== TTF1 (Transcription termination factor 1) in Homo sapiens [Q15361] ==

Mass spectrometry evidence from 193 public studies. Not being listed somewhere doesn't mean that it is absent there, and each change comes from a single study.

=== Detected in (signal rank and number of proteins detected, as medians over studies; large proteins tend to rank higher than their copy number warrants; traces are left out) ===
- NALM-6 cells [#2200 of 8100 (1 study)]
- KBM-7 cells [#2400 of 7500 (1 study)]
- lentoid bodies [#2600 of 8700 (1 study)]
- CD4+ T cells [#2500 of 7700 (1 study)]
- mesenchymal stem cells [#2400 of 6900 (2 studies, 1600 to 3300)]
- A375 cells [#2800 of 8000 (5 studies, 2000 to 5400)]
- naive pluripotent stem cells [#2100 of 4300 (1 study)]
- 1321N1 cells [#3400 of 11000 (1 study)]
- RC-K8 cells [#3000 of 7800 (1 study)]
- HaCaT cells (Homo sapiens with Human alphaherpesvirus 1) [#2700 of 5800 (1 study)]
- Flp-In T-REx 293 cells [#3300 of 8300 (1 study)]
- NCI-H929 cells [#3500 of 8500 (1 study)]
- K029A cells [#3100 of 6600 (1 study)]
- RKO cells [#3300 of 7100 (4 studies, 1700 to 4400)]
- proximal tubular epithelial cells [#3100 of 6400 (1 study)]
- MM.1S cells [#3300 of 7000 (3 studies, 2900 to 4700)]
- HL-60 cells [#3000 of 5900 (1 study)]
- A375R cells [#3000 of 5600 (1 study)]
- HaCaT cells [#3400 of 7100 (2 studies, 2800 to 4000)]
- KYSE-270 cells [#3800 of 8300 (1 study)]
- JJN-3 cells [#4000 of 8400 (1 study)]
- HT-29 cells [#3700 of 6800 (1 study)]
- pluripotent stem cells [#3400 of 5600 (1 study)]
- SEM cells [#4100 of 8100 (1 study)]
- iPSC-derived neuronal cells [#4000 of 7600 (1 study)]
- D283 Med cells [#4500 of 9600 (1 study)]
- U2OS cells [#4000 of 7700 (4 studies, 3300 to 6500)]
- embryonic stem cells [#4100 of 8000 (4 studies, 2900 to 5200)]
- induced pluripotent stem cells [#4100 of 7700 (10 studies, middle half 3700 to 4900)]
- SK-MEL-28 cells [#4800 of 11000 (1 study)]
- N/TERT-1 keratinocytes [#3900 of 6900 (1 study)]
- A549-ACE2 cells (Homo sapiens with Severe acute respiratory syndrome coronavirus 2) [#3700 of 6300 (1 study)]
- CD8+ CAR-T cells [#3800 of 6400 (1 study)]
- A549-ACE2 cells [#3800 of 6300 (1 study)]
- MEL202 R625G-DEG cells [#4200 of 7900 (1 study)]
- K562 cells [#4200 of 7700 (5 studies, 3500 to 5300)]
- HT-1080 cells [#4500 of 8500 (2 studies, 4200 to 4700)]
- cancer cell lines [#4100 of 7300 (1 study)]
- TIG-3 cells [#4000 of 6700 (1 study)]
- trophectoderm-like cells [#4500 of 8600 (1 study)]
- HEK293T cells [#4200 of 7300 (9 studies, middle half 3400 to 5300)]
- SW620 cells [#4100 of 7000 (2 studies, 3500 to 4700)]
- MDA-MB-468 cells [#5200 of 11000 (1 study)]
- A549 cells (Homo sapiens with Influenza A virus) [#4700 of 8800 (2 studies, 3600 to 5900)]
- MCF-7 cells [#4500 of 8000 (6 studies, 2800 to 5300)]
- SH-SY5Y cells [#4600 of 8100 (8 studies, middle half 4200 to 5200)]
- Jurkat cells [#4400 of 7500 (8 studies, middle half 3900 to 4700)]
- HCT116 cells [#4600 of 8100 (8 studies, middle half 4000 to 4700)]
- T-REx-293 cells [#4800 of 8900 (1 study)]
- OCI-Ly1 cells [#4600 of 7900 (1 study)]
- SUM159PT cells [#4200 of 6800 (2 studies, 3800 to 4700)]
- HAP1 cells [#4500 of 7400 (6 studies, 4100 to 5300)]
- embryoid bodies [#4400 of 7200 (1 study)]
- RS4;11 cells [#4000 of 5800 (1 study)]
- HEK293 cells [#4500 of 7300 (13 studies, middle half 4200 to 4900)]
- Mast97 cells [#5000 of 8700 (1 study)]
- A673 cells [#4200 of 6300 (1 study)]
- BT-20 cells [#4800 of 8100 (1 study)]
- SW480 cells [#4800 of 8000 (2 studies, 3300 to 6300)]
- renal proximal tubular epithelial cells [#4700 of 7500 (1 study)]
- LS180 cells [#5600 of 11000 (1 study)]
- MDA-MB-231 cells [#5000 of 8400 (2 studies, 4400 to 5600)]
- renal proximal tubular epithelial cells (Homo sapiens with BK polyomavirus) [#4700 of 7500 (1 study)]
- cultured breast cell line [#4600 of 6900 (1 study)]
- THP-1 macrophages (Homo sapiens with Vaccinia virus) [#4600 of 7200 (1 study)]
- Flp-In 293 cells [#4800 of 7700 (1 study)]
- LNCaP cells [#5100 of 8800 (1 study)]
- THP-1 macrophages [#4600 of 7100 (1 study)]
- MIA PaCa-2 cells [#4600 of 6900 (2 studies, 4500 to 4600)]
- NCI-H660 cells [#5400 of 9500 (1 study)]
- T-ALL cells [#4800 of 7500 (1 study)]
- KM12SM cells [#4500 of 6700 (1 study)]
- iPSC-derived cardiomyocytes [#5800 of 11000 (1 study)]
- MAST109 cells [#5200 of 8700 (1 study)]
- HepG2 cells [#5000 of 8000 (2 studies, 4700 to 5400)]
- AsPC-1 cells [#4600 of 6700 (1 study)]
- fibroblasts (Homo sapiens with Human betaherpesvirus 5) [#4700 of 6900 (1 study)]
- U937 cells [#4900 of 7300 (1 study)]
- MCF7 and T47D cells [#4900 of 7400 (1 study)]
- NCI-H1568 cells [#4800 of 7200 (1 study)]
- DAOY cells [#4800 of 7000 (1 study)]
- LM2 cells [#4900 of 7400 (1 study)]
- CD34+ hematopoietic stem/progenitor cells [#4800 of 7000 (1 study)]
- OV231 cells [#4900 of 7200 (1 study)]
- KCNR cells [#5400 of 8700 (1 study)]
- PC-3 cells [#5500 of 9000 (1 study)]
- HFFF-TERT fibroblasts (Homo sapiens with Human betaherpesvirus 5) [#5100 of 7800 (1 study)]
- A549 cells [#5200 of 8000 (4 studies, 4400 to 5400)]
- Merkel cell carcinoma xenograft tumor (Homo sapiens with Mus musculus) [#6000 of 11000 (1 study)]
- MV4-11 cells [#5100 of 7400 (1 study)]
- urothelial cells [#5100 of 7500 (1 study)]
- OVCAR-3 cells [#5600 of 8700 (2 studies, 4700 to 6500)]
- ARPE-19 cells [#5500 of 8300 (1 study)]
- urothelial cells (Homo sapiens with BK polyomavirus) [#5300 of 7500 (1 study)]
- Huh7 cells [#5500 of 8200 (3 studies, 4600 to 5700)]
- cultured cancer cells [#5700 of 8300 (1 study)]
- foreskin fibroblasts [#6000 of 9000 (1 study)]
- SNU-C5 cells (Homo sapiens with Escherichia coli) [#6300 of 9100 (1 study)]
- lymphoma cell lines [#6300 of 9100 (1 study)]

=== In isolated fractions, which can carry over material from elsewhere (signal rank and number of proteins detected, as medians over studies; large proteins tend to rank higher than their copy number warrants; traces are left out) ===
- HCT116 cells, nucleoli [#290 of 970 (1 study)]
- H1299 cells, nuclear inclusions [#550 of 3300 (1 study)]
- Huh7 cells, nucleus [#640 of 4200 (1 study)]
- HEK293T cells, SEC61b-positive ER membrane vesicles [#500 of 1700 (1 study)]
- HEK293T cells, microsomes [#1100 of 5600 (1 study)]
- RPE1 cells, chromatin [#980 of 4600 (1 study)]

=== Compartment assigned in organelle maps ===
- nucleus [NCI-H1568 cells, NCI-H1975 cells, NCI-H2009 cells, NCI-H727 cells, Flp-In 293 cells, iNeurons]
- nucleus, including nucleolus [HCC827 cells, MCF7 cells, NCI-H322 cells, U251 cells]

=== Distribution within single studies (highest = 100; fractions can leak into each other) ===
- RKO cells 100, induced pluripotent stem cells 69, HT-29 cells 40
- KYSE-270 cells 100, SU.86.86 cells 15, COR-L24 cells 8
- fractions of HEK293T cells: SEC61b-positive ER membrane vesicles 100, microsomes 71, whole 22

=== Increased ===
- EBV infection (2 days) vs uninfected — primary B cells isolated from human peripheral blood and cultured — 1.6-fold (n=3)
- EBV infection (4 days) vs uninfected — primary B cells isolated from human peripheral blood and cultured — 2.1-fold (n=3)
- EBV infection (7 days) vs uninfected — primary B cells isolated from human peripheral blood and cultured — 1.8-fold (n=3)
- EBV infection (14 days) vs uninfected — primary B cells isolated from human peripheral blood and cultured — 1.6-fold (n=3)
- HBO1 overexpression vs empty vector — human HEK293T cells — quantified only in HBO1 overexpression (n=3)
- cPDS vs untreated — human HEK293T cells — 1.8-fold (n=5)
- MG132 (from 2 h after infection) vs no MG132, in vaccinia virus infection at 12 h — human HFFF-TERT fibroblasts — 1.4-fold (n=3)
- iPSC 201B7 vs parental dermal fibroblasts — human induced pluripotent stem cells 201B7 vs human dermal fibroblasts HDF1388 in culture — 13-fold (n=3)
- radioresistant OE33R vs parental radiosensitive OE33P — human OE33 oesophageal adenocarcinoma cells — 1.9-fold (n=4)
- 500 nM decitabine vs untreated — human SKOV3-IP1 ovarian cancer cells — quantified only in decitabine (n=3)
- chronic vs acute stimulation at day 8 — in vitro stimulated primary human T cells — 3.7-fold (n=3)

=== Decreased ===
- vemurafenib (24 h) vs untreated — human A375 melanoma cells — 1.6-fold (n=3)
- cortical organoids (IDMA medium) vs undifferentiated iPSCs — 10-week cortical organoids differentiated from human induced pluripotent stem cells vs human induced pluripotent stem cells (UCLiOO017-A-1 line) — quantified only in iPSC (n=3)
- embryoid body differentiation vs undifferentiated stem cells — embryoid bodies differentiated from human H9 embryonic stem cells vs human H9 embryonic stem cells — 1.4-fold (n=3)
- embryoid body differentiation vs undifferentiated stem cells — embryoid bodies differentiated from human HS980 embryonic stem cells vs human HS980 embryonic stem cells — 1.4-fold (n=3)
- orthochromatic stage vs polychromatophilic stage — FACS-sorted erythroid cells from in vitro differentiation of human CD34+ hematopoietic stem and progenitor cells — 4.3-fold (n=4)
- chronic heat stress 39 °C for 4 days vs 37 °C, Hsp90β knockout — human HEK293T cells — 1.6-fold (n=3)
- Inflachromene (5 days) vs untreated — proliferative early-passage human IMR90 lung fibroblasts — 1.8-fold (n=3)
- induced hepatocytes vs iPSCs, both control — induced hepatocytes differentiated from human iPSCs in culture vs human induced pluripotent stem cells — quantified only in iPSC control (n=5)
- day 1 vs day 0 of neuronal differentiation — H9 human embryonic stem cells differentiating into induced neurons by NGN2 induction — 1.6-fold (n=2)
- day 2 vs day 0 of neuronal differentiation — H9 human embryonic stem cells differentiating into induced neurons by NGN2 induction — 2.2-fold (n=2)
- day 4 vs day 0 of neuronal differentiation — H9 human embryonic stem cells differentiating into induced neurons by NGN2 induction — 2-fold (n=2)
- day 6 vs day 0 of neuronal differentiation — H9 human embryonic stem cells differentiating into induced neurons by NGN2 induction — 2.2-fold (n=2); this study has 3 more such comparisons
- day 7 of neuronal induction vs undifferentiated iPSCs — human iPSC-derived cells carrying doxycycline-inducible NGN2, cultured feeder-free — 4.3-fold (n=3)
- day 14 of neuronal induction vs undifferentiated iPSCs — human iPSC-derived cells carrying doxycycline-inducible NGN2, cultured feeder-free — 5.2-fold (n=3)
- iPSC-derived endothelial cells (day 21) vs undifferentiated iPSCs — human iPSC-derived endothelial cells vs human induced pluripotent stem cells — 3.4-fold (n=3)
- day 17 of differentiation vs day 0 — human induced pluripotent stem cells differentiated into keratinocytes in culture — 2.3-fold (n=5)
- day 7 of neuronal differentiation vs undifferentiated iPSCs — human KOLF2.1J iPSCs differentiated into neurons in culture — 2.2-fold (n=5)
- day 10 of neuronal differentiation vs undifferentiated iPSCs — human KOLF2.1J iPSCs differentiated into neurons in culture — 4.6-fold (n=5)
- day 14 of neuronal differentiation vs undifferentiated iPSCs — human KOLF2.1J iPSCs differentiated into neurons in culture — 6.2-fold (n=5)
- day 21 of neuronal differentiation vs undifferentiated iPSCs — human KOLF2.1J iPSCs differentiated into neurons in culture — 6.8-fold (n=5)
- day 28 of neuronal differentiation vs undifferentiated iPSCs — human KOLF2.1J iPSCs differentiated into neurons in culture — 6.1-fold (n=5)
- day 5 vs day 0 of doxycycline-induced NGN3 differentiation — human NGN3-inducible iPSC-derived neurons (NGN3m line) differentiated in culture — 1.8-fold (n=3)
- day 4 of differentiation vs day 0 iPSCs — human Ff-I01 iPSCs differentiated into hepatocyte-like cells in 2D culture — 1.5-fold (n=2)
- day 13 of differentiation vs day 0 iPSCs — human Ff-I01 iPSCs differentiated into hepatocyte-like cells in 2D culture — 1.5-fold (n=3)
- day 21 of differentiation vs day 0 iPSCs — human Ff-I01 iPSCs differentiated into hepatocyte-like cells in 2D culture — 2.2-fold (n=3)
- palbociclib (7 days) vs DMSO, in serum-containing medium — human MDA-MB-231 breast cancer cells — 2-fold (n=2)
- palbociclib (7 days) vs DMSO, serum-free medium for the last 24 h — human MDA-MB-231 breast cancer cells — 1.7-fold (n=3)
- RMC-7977 (168 h) vs DMSO — human PANC-1 pancreatic cancer cells — 2.7-fold (n=3)
- JWJ-01-306 (5 days) vs DMSO — human pancreatic ductal adenocarcinoma cells — 3.5-fold (n=3)
- day 3 vs day 0 of neuronal induction, 2D culture — human ReNcell neural stem cells differentiated into neurons — 1.7-fold (n=2)
- day 8 vs day 0 of neuronal induction, 2D culture — human ReNcell neural stem cells differentiated into neurons — 2.3-fold (n=2)
- day 18 vs day 0 of neuronal induction, 2D culture — human ReNcell neural stem cells differentiated into neurons — 2.2-fold (n=2)
- day 3 vs day 0 of neuronal induction, 3D culture — human ReNcell neural stem cells differentiated into neurons — 1.8-fold (n=2)
- retinoic acid then retinoic acid plus TPA in 3% FBS for 6 days vs undifferentiated — human SH-SY5Y neuroblastoma cells — 1.5-fold (n=3)
- differentiation for 10 days vs undifferentiated, wild type — human SH-SY5Y neuroblastoma cells — 1.5-fold (n=3)
- VZV infection (22 h) vs uninfected — human SK-N-BE2 neuroblastoma cells — quantified only in uninfected (n=4)

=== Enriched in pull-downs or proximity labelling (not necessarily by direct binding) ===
- GFP-TAF2-IDR pull-down vs control pull-down — anti-GFP pull-downs from human cultured cells — 2.5-fold (n=4)
- BirA*-CAPAM pull-down vs BirA* alone — streptavidin BioID pull-downs from human HEK293 T-REx Flp-In cells — 3.8-fold (n=3)
- BirA*-CAPAM pull-down vs NLS-BirA* — streptavidin BioID pull-downs from human HEK293 T-REx Flp-In cells — 2.5-fold (n=3)
- METTL3-BirA* (C-terminal) pull-down vs BirA* alone — streptavidin BioID pull-downs from human HEK293 T-REx Flp-In cells — 3.1-fold (n=4)
- METTL3-BirA* (C-terminal) pull-down vs NLS-BirA* — streptavidin BioID pull-downs from human HEK293 T-REx Flp-In cells — 2.5-fold (n=4); this study has 2 more such comparisons
- ADAR1 p110 wild-type bait vs GFP control bait, no interferon — tagged-bait pull-downs from human Flp-In T-REx 293 cells — quantified only in p110 WT untreated (n=3)
- ADAR1 p110 wild-type bait vs GFP control bait, interferon treated — tagged-bait pull-downs from human Flp-In T-REx 293 cells — quantified only in p110 WT IFN (n=3)
- ADAR1 p150 wild-type bait vs GFP control bait, interferon treated — tagged-bait pull-downs from human Flp-In T-REx 293 cells — quantified only in p150 WT IFN (n=3)
- anti-IGF2BP3 pull-down with RNase wash vs control IgG, DMSO vehicle — anti-IGF2BP3 or control IgG immunoprecipitates from human HCT116 cells — quantified only in IGF2BP3 DMSO RNase (n=3)
- full-length RNPS1-UltraID vs NLS-UltraID control — streptavidin pull-downs of biotinylated proteins from human HEK293 Flp-In T-REx cells expressing Myc-UltraID constructs — quantified only in RNPS1 full-length (n=4)
- organic solvent extraction followed by Ti4+-IMAC capture vs total cell lysate — human 293T cells — quantified only in Ti4+-IMAC capture (n=3)
- MBD3-3xFLAG pull-down vs untagged control pull-down — anti-FLAG pull-downs from nuclear extract of human induced pluripotent stem cells — quantified only in MBD3-FLAG (n=3)
- GFP-LSD1 pull-down vs control pull-down — anti-GFP pull-downs from nuclear extracts of human K562 cells — 2.4-fold (n=3)
- MAF short isoform-BioID2-HA pull-down vs myc-BioID2 alone — streptavidin pull-downs of biotinylated proteins from human MCF7 cells — 31-fold (n=2)
- myc-BioID2-MAF long isoform pull-down vs myc-BioID2 alone — streptavidin pull-downs of biotinylated proteins from human MCF7 cells — 27-fold (n=2)
- myc-BioID2-MAF short isoform pull-down vs myc-BioID2 alone — streptavidin pull-downs of biotinylated proteins from human MCF7 cells — 19-fold (n=2)
- His6-Max pull-down vs His6-GFP control pull-down — His6-tagged bait pull-downs on m-IMAC columns from human MCF-7 cell lysate — 6.6-fold (n=3, technical repeats)

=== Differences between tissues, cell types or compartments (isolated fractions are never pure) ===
- nucleus vs cytosol, resting cells — Homo sapiens CD4+ T cells — 6.4-fold higher (n=3)
- foreskin fibroblasts vs HS980 embryonic stem cells — Homo sapiens — 1.6-fold lower (n=3)
- nuclear vs cytoplasmic fraction, mock-infected — Homo sapiens foreskin fibroblasts — quantified only in Nucleus mock (n=3)
- microsomes vs cell lysate — human HEK293T cells expressing cleavable epitope-tagged SEC61b — 3.1-fold higher (n=3)
- HT-29 cells vs iPSCs — Homo sapiens — 1.7-fold lower (n=3)
- nucleus vs cytosol — human neural stem cells — 1.6-fold lower (n=4)
- RKO cells vs iPSCs — Homo sapiens — 1.5-fold higher (n=3)

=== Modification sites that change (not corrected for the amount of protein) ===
- S240 phosphorylation (Q15361): 10% serum (10 min) vs untreated — human BT-474 cells — 4.8-fold lower (n=4)
- S403 phosphorylation (Q15361): LB-100 (4 µM, 12 h) vs untreated — human SW-480 colorectal adenocarcinoma cells — 3.1-fold higher (n=4)
- S41 phosphorylation (Q15361): 10% serum (10 min) vs untreated — human HepG2 cells — 50-fold higher (n=4)
- S472 phosphorylation (Q15361): LB-100 (4 µM, 12 h) vs untreated — human SW-480 colorectal adenocarcinoma cells — 1.8-fold higher (n=4)
- S478 and/or S481 phosphorylation (Q15361): Salmonella infection (30 min) vs uninfected — human HCT116 cells — 1.5-fold higher (n=3)
- S478 and/or S481 phosphorylation (Q15361): activation for 15 min vs unstimulated — human Jurkat T cells — 1.7-fold higher (n=3)
- S478 and/or S481 phosphorylation (Q15361): activation for 6 h vs unstimulated — human Jurkat T cells — 1.7-fold higher (n=3)
- S478 and/or S481 phosphorylation (Q15361): activation for 18 h vs unstimulated — human Jurkat T cells — 2.1-fold higher (n=3)
- S478 and/or S481 phosphorylation (Q15361): LB-100 (4 µM, 12 h) vs untreated — human SW-480 colorectal adenocarcinoma cells — 2.1-fold lower (n=4)
- S487 phosphorylation (Q15361): activation for 15 min vs unstimulated — human Jurkat T cells — 1.8-fold higher (n=3)
- S487 phosphorylation (Q15361): activation for 6 h vs unstimulated — human Jurkat T cells — 1.6-fold higher (n=3)
- S487 phosphorylation (Q15361): activation for 18 h vs unstimulated — human Jurkat T cells — 2.9-fold higher (n=3)
- S487 phosphorylation (Q15361): LB-100 (4 µM, 12 h) vs untreated — human SW-480 colorectal adenocarcinoma cells — 2.4-fold lower (n=4)
- S64 phosphorylation (Q15361): MRTX1257 (24 h) vs DMSO — human MIA PaCa-2 pancreatic cancer cells — 2.8-fold lower (n=4)
- S64 phosphorylation (Q15361): vvDD-IL2 vaccinia virus infection vs mock — human PANC-1 pancreatic carcinoma cells — 1.4-fold lower (n=4)
- S64 phosphorylation (Q15361): 4 days vs 0 min of differentiation — human pluripotent stem cells differentiating into cerebral organoids — 1.4-fold lower (n=4)
- S64 phosphorylation (Q15361): 8 days vs 0 min of differentiation — human pluripotent stem cells differentiating into cerebral organoids — 1.8-fold lower (n=4)
- S64 phosphorylation (Q15361): MRTX1257 (24 h) vs DMSO — human SW837 colorectal cancer cells — 1.6-fold lower (n=4)
- S65 phosphorylation (Q15361): hypoxia and glucose deprivation vs normoxia and glucose-replete — human 5637 bladder cancer cells — 2.1-fold lower (n=3)
- S65 phosphorylation (Q15361): vvDD-IL2 vaccinia virus infection vs mock — human PANC-1 pancreatic carcinoma cells — 1.5-fold lower (n=4)
- S65 phosphorylation (Q15361): 8 days vs 0 min of differentiation — human pluripotent stem cells differentiating into cerebral organoids — 1.7-fold lower (n=4)
- S65 phosphorylation (Q15361): 10 µM ALGERNON (72 h) vs untreated — human U251 glioblastoma cells — 2.3-fold higher (n=4)
- S872 phosphorylation (Q15361): cisplatin for 24 h vs untreated, V5-CT45 cells — human OVCAR5 ovarian cancer cells — 2.2-fold lower (n=4)
- S872 phosphorylation (Q15361): USP7 inhibitor (4 h) vs untreated — human retinal pigment epithelial cells — 1.4-fold lower (n=2)
- S872 phosphorylation (Q15361): okadaic acid vs untreated — human retinal pigment epithelial cells — 1.4-fold lower (n=3)
- S872 phosphorylation (Q15361): LB-100 (4 µM, 12 h) vs untreated — human SW-480 colorectal adenocarcinoma cells — 1.9-fold lower (n=4)
- T115 phosphorylation (Q15361): 4 days vs 0 min of differentiation — human pluripotent stem cells differentiating into cerebral organoids — 1.7-fold lower (n=4)
- T115 phosphorylation (Q15361): 8 days vs 0 min of differentiation — human pluripotent stem cells differentiating into cerebral organoids — 1.7-fold lower (n=4)
- T12 phosphorylation (Q15361): 30 min anti-IgM stimulation vs unstimulated, both with DMSO solvent — human BL-2 Burkitt lymphoma cells — 1.7-fold lower (n=2)